ATP synthase F(1) complex subunit epsilon, mitochondrial (Atp5f1e), Mus musculus (entries 1 to 187 of 374)

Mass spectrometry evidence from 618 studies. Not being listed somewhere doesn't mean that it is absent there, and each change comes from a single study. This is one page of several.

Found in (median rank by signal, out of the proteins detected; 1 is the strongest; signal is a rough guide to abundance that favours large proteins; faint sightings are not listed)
* intestinal crypts; no. 16 of 4100 (1 study)
* kidney tubules; no. 48 of 6100 (2 studies, 41 to 56)
* intestinal epithelial cells; no. 140 of 7300 (1 study)
* gastric epithelial cells; no. 120 of 4400 (1 study)
* thoracic aorta; no. 230 of 7900 (1 study)
* right atrium; no. 210 of 5500 (2 studies, 96 to 320)
* left atrium; no. 210 of 5300 (2 studies, 70 to 360)
* hematopoietic progenitor cells; no. 250 of 6600 (1 study)
* right ventricle; no. 230 of 4800 (4 studies, 100 to 260)
* stomach; no. 300 of 8000 (2 studies, 220 to 380)
* skeletal muscle fibers; no. 140 of 1700 (2 studies)
* cardiac outflow tract; no. 280 of 6200 (1 study)
* left ventricle; no. 250 of 4700 (6 studies, 130 to 790)
* muscle-tendon junction; no. 220 of 3400 (1 study)
* heart; no. 220 of 3400 (33 studies, middle half 140 to 340)
* primary neurons; no. 280 of 5000 (2 studies, 250 to 320)
* Purkinje cells; no. 210 of 2600 (1 study)
* cardiomyocytes; no. 250 of 3400 (4 studies, 58 to 600)
* soleus muscle; no. 270 of 3500 (8 studies, middle half 200 to 410)
* gastrocnemius muscle; no. 270 of 3400 (5 studies, 150 to 840)
* GT1-7 cells; no. 310 of 3700 (1 study)
* immortalized bone marrow-derived macrophages; no. 340 of 4300 (4 studies, 230 to 3400)
* hypothalamus; no. 350 of 4400 (6 studies, 210 to 1100)
* sperm; no. 350 of 4200 (3 studies, 160 to 1400)
* J774A.1 cells; no. 420 of 5900 (1 study)
* circle of Willis; no. 340 of 4000 (1 study)
* brain endothelial cells; no. 360 of 4300 (3 studies, 330 to 670)
* rectus femoris muscle; no. 280 of 2700 (1 study)
* extensor digitorum longus muscle; no. 320 of 3400 (2 studies, 270 to 380)
* heart left ventricle; no. 380 of 4600 (4 studies, 120 to 540)
* small cell lung cancer cells; no. 430 of 5700 (1 study)
* skeletal muscle; no. 310 of 3000 (14 studies, middle half 210 to 530)
* brainstem; no. 330 of 3300 (1 study)
* cultured microglia; no. 490 of 7000 (1 study)
* cancer-associated fibroblasts; no. 450 of 5500 (1 study)
* spinal cord; no. 350 of 3300 (5 studies, 190 to 650)
* pancreatic epithelial cells; no. 450 of 5400 (1 study)
* kidney; no. 430 of 4600 (23 studies, middle half 250 to 860)
* muscle; no. 390 of 3500 (3 studies, 240 to 420)
* Neuro-2a cells; no. 560 of 6900 (3 studies, 370 to 1200)
* CD4+ T cells; no. 550 of 6600 (8 studies, middle half 460 to 1500)
* intestine; no. 530 of 6000 (4 studies, 330 to 1200)
* cerebellum; no. 440 of 4200 (6 studies, 130 to 1400)
* forepaw; no. 290 of 1800 (1 study)
* BMA3.1A7 cells; no. 520 of 5500 (1 study)
* small intestine epithelium; no. 470 of 4200 (2 studies, 170 to 760)
* subcutaneous white adipose tissue; no. 590 of 6900 (2 studies, 300 to 890)
* quadriceps muscle; no. 400 of 3100 (3 studies, 110 to 450)
* bone marrow-derived dendritic cells; no. 370 of 2600 (1 study)
* microglia; no. 560 of 5600 (10 studies, middle half 450 to 1100)
* T cells; no. 600 of 6100 (3 studies, 230 to 1400)
* pluripotent stem cells; no. 650 of 7000 (1 study)
* pancreas; no. 690 of 7400 (2 studies, 540 to 850)
* dorsal root ganglion; no. 720 of 7900 (3 studies, 420 to 1700)
* C2C12 myotubes; no. 600 of 5400 (2 studies, 470 to 730)
* hippocampal graft (Homo sapiens with Mus musculus); no. 720 of 7600 (1 study)
* leukemia stem cells; no. 640 of 6100 (2 studies, 530 to 750)
* glomerulus; no. 530 of 4100 (4 studies, 380 to 1000)
* primary myoblasts; no. 590 of 5000 (2 studies, 570 to 610)
* triceps brachii muscle; no. 380 of 2000 (1 study)
* bone marrow-derived macrophages; no. 640 of 5600 (8 studies, middle half 420 to 1100)
* hippocampus; no. 560 of 4200 (31 studies, middle half 400 to 1100)
* EpH4 cells; no. 370 of 1800 (1 study)
* subcutaneous adipose tissue; no. 690 of 6200 (2 studies, 240 to 1100)
* heart infarct border zone; no. 480 of 2900 (1 study)
* pancreatic islets; no. 580 of 4300 (6 studies, 360 to 1000)
* tendon; no. 540 of 3600 (1 study)
* Hepa 1-6 cells; no. 800 of 7800 (1 study)
* BV-2 cells; no. 710 of 6000 (3 studies, 450 to 1300)
* superior mesenteric artery; no. 450 of 2400 (1 study)
* embryonic cerebral cortex; no. 730 of 6200 (2 studies, 520 to 940)
* IMG microglial cells; no. 820 of 7700 (2 studies, 750 to 880)
* retina; no. 520 of 3100 (9 studies, middle half 300 to 1100)
* spinal cord macrophages; no. 860 of 8400 (1 study)
* kidney medullary cells; no. 620 of 4200 (1 study)
* bone marrow; no. 730 of 5700 (2 studies, 530 to 920)
* proximal colon; no. 740 of 5900 (1 study)
* fetal liver HSPCs; no. 590 of 3800 (1 study)
* RAW264.7 cells; no. 690 of 5100 (4 studies, 350 to 1500)
* brain; no. 710 of 5300 (36 studies, middle half 340 to 1400)
* cecal submucosal edema; no. 440 of 2100 (1 study)
* NSC-34 cells; no. 780 of 6300 (1 study)
* sciatic nerve; no. 800 of 6700 (4 studies, 530 to 1200)
* osteoclasts; no. 580 of 3400 (1 study)
* bone marrow-derived dendritic cells (Mus musculus with Murine coronavirus); no. 500 of 2600 (1 study)
* mast cells; no. 820 of 6600 (1 study)
* spinal cord stem cell cultures; no. 720 of 4900 (1 study)
* ovary; no. 860 of 6900 (2 studies, 610 to 1100)
* lung; no. 790 of 5700 (9 studies, middle half 690 to 1900)
* mIMCD-3 cells; no. 750 of 5100 (2 studies, 240 to 1300)
* Paneth cells (Mus musculus with Salmonella enterica); no. 720 of 4600 (1 study)
* bone marrow-derived macrophages (Mus musculus with Mycobacterium avium); no. 500 of 2100 (1 study)
* visceral adipose tissue; no. 850 of 6300 (2 studies, 310 to 1400)
* hepatocytes; no. 760 of 4900 (4 studies, 180 to 2500)
* liver; no. 750 of 4900 (70 studies, middle half 420 to 1400)
* dentate gyrus granule cell layer; no. 660 of 3700 (1 study)
* blastocyst; no. 790 of 5200 (2 studies, 250 to 1300)
* Paneth cells; no. 750 of 4600 (1 study)
* pancreatic cancer cells; no. 940 of 7100 (1 study)
* pelvis; no. 870 of 6100 (1 study)
* Hoxb8-FL cells; no. 580 of 2600 (1 study)
* paw skin; no. 950 of 6900 (2 studies, 900 to 1000)
* peritoneal mast cells; no. 780 of 4700 (1 study)
* skin; no. 850 of 5500 (2 studies, 500 to 1200)
* striatum; no. 790 of 4700 (7 studies, 370 to 1400)
* motor cortex; no. 530 of 2100 (1 study)
* testis; no. 1100 of 8400 (5 studies, 560 to 3100)
* oocytes; no. 750 of 3900 (2 studies, 670 to 820)
* intestinal organoids; no. 810 of 4600 (3 studies, 610 to 1700)
* CD8+ T cells; no. 980 of 6600 (13 studies, middle half 590 to 1800)
* neural stem cells; no. 970 of 6500 (2 studies, 800 to 1100)
* calvaria; no. 820 of 4600 (1 study)
* lung tumor; no. 900 of 5500 (1 study)
* distal colon; no. 950 of 6000 (1 study)
* gonadal white adipocytes; no. 1100 of 7600 (1 study)
* kidney glomerulus; no. 1200 of 8800 (1 study)
* adipose tissue; no. 1000 of 6500 (1 study)
* blood basophils; no. 760 of 3700 (1 study)
* peritoneal exudate cells; no. 860 of 4700 (1 study)
* forearm bone; no. 1000 of 6400 (1 study)
* MEF cells; no. 920 of 5100 (1 study)
* cortex; no. 870 of 4600 (2 studies, 220 to 1500)
* spleen; no. 1200 of 8100 (7 studies, 560 to 2400)
* cortical GFP-negative cells; no. 910 of 4700 (1 study)
* CGR8 cells; no. 1000 of 6000 (1 study)
* embryonic fibroblasts; no. 1100 of 6400 (21 studies, middle half 830 to 1500)
* tenocytes; no. 1000 of 6200 (1 study)
* cerebral cortex; no. 940 of 4800 (12 studies, middle half 540 to 1500)
* colon enterocytes; no. 530 of 1500 (1 study)
* prefrontal cortex; no. 1000 of 5600 (4 studies, 730 to 3500)
* embryo; no. 1000 of 5400 (2 studies, 790 to 1200)
* cortical cultures (Mus musculus with Human alphaherpesvirus 1); no. 880 of 4100 (1 study)
* hippocampal CA pyramidal cell layer; no. 880 of 3800 (1 study)
* epididymal white adipose tissue; no. 950 of 4400 (3 studies, 360 to 1600)
* late 2-cell embryo; no. 1000 of 5200 (2 studies, 720 to 1400)
* N9 microglia; no. 1100 of 6300 (1 study)
* thalamus; no. 1400 of 8800 (1 study)
* type II pneumocytes; no. 580 of 1600 (1 study)
* Y1 cells; no. 850 of 3400 (1 study)
* cultured hippocampal neurons; no. 980 of 4400 (1 study)
* primary hepatocytes; no. 1000 of 4900 (2 studies, 340 to 1700)
* calvarial osteoblasts; no. 1000 of 4800 (1 study)
* muscle stem cells; no. 1100 of 5900 (2 studies, 260 to 2000)
* femur; no. 910 of 3700 (2 studies, 790 to 1000)
* colon (Mus musculus with Citrobacter rodentium); no. 1000 of 4700 (1 study)
* embryonic stem cells; no. 1100 of 5000 (18 studies, middle half 490 to 1800)
* flexor digitorum brevis muscle; no. 610 of 1700 (1 study)
* Hoxb8 progenitor cells; no. 1100 of 4800 (1 study)
* cortico-hippocampal neurons; no. 950 of 3800 (1 study)
* thymus; no. 1400 of 7800 (3 studies, 1300 to 1600)
* olfactory bulb; no. 940 of 3600 (1 study)
* cortical cultures; no. 1000 of 4200 (1 study)
* cecum; no. 1000 of 4200 (1 study)
* MII oocytes; no. 1200 of 5200 (2 studies, 830 to 1500)
* colon crypt stem cells; no. 650 of 1600 (1 study)
* ileum; no. 1300 of 6100 (1 study)
* naive CD4+ T cells; no. 900 of 3100 (1 study)
* aorta; no. 1000 of 4000 (4 studies, 750 to 1700)
* colon; no. 960 of 3400 (9 studies, middle half 750 to 1000)
* Hoxb8-derived neutrophils; no. 1000 of 3900 (1 study)
* cortical astrocytes; no. 1300 of 6500 (1 study)
* reprogrammed hepatocytes; no. 1000 of 3800 (1 study)
* submandibular gland; no. 1000 of 3900 (1 study)
* Th17 cells; no. 1300 of 6000 (1 study)
* sublingual gland; no. 1000 of 3900 (1 study)
* morula; no. 1100 of 4300 (2 studies, 830 to 1400)
* kidney cortex; no. 710 of 1800 (1 study)
* jejunum; no. 1300 of 5400 (3 studies, 300 to 1700)
* kidney (Mus musculus with Mouse kidney parvovirus); no. 780 of 2100 (1 study)
* late 1-cell embryo; no. 1200 of 5200 (2 studies, 850 to 1600)
* somites; no. 1500 of 7500 (1 study)
* natural killer cells; no. 1200 of 4600 (2 studies, 320 to 2000)
* B cells; no. 1200 of 4700 (2 studies, 1200 to 1300)
* neural retina; no. 1500 of 6200 (2 studies, 1400 to 1500)
* preosteoclasts; no. 1400 of 5600 (1 study)
* lens; no. 1000 of 3100 (2 studies, 720 to 1300)
* brown adipose tissue; no. 1300 of 4700 (8 studies, middle half 770 to 1600)
* C2C12 cells; no. 1500 of 6100 (2 studies, 920 to 2100)
* astrocytes; no. 1600 of 6800 (2 studies, 340 to 2800)
* bEnd.3 cells; no. 1400 of 5300 (2 studies, 1000 to 1800)
* blood myeloid cells; no. 1500 of 6000 (1 study)
* posterior presomitic mesoderm; no. 1700 of 7400 (1 study)
* cardiac endothelial cells; no. 910 of 2100 (1 study)
* liver sinusoidal endothelial cells; no. 1600 of 6500 (1 study)
* glomerular endothelial cells; no. 1300 of 4000 (1 study)
* colon absorptive progenitor cells; no. 830 of 1600 (1 study)
* anterior presomitic mesoderm; no. 1800 of 7500 (1 study)